== NP_001153558.1 – prothymosin alpha in Sus scrofa ==

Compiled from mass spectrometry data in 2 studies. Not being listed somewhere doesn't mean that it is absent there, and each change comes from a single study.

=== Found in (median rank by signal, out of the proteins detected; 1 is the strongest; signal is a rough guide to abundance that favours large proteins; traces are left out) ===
- muscle satellite cells — rank 180 of 2700 (1 study)
- heart — rank 660 of 1700 (1 study)
- skeletal muscle — rank 880 of 1400 (1 study)

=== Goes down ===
- differentiated vs proliferating, DMD [satellite cells isolated from skeletal muscle of 3-day-old pigs and expanded in culture]: 3.1x (n=4)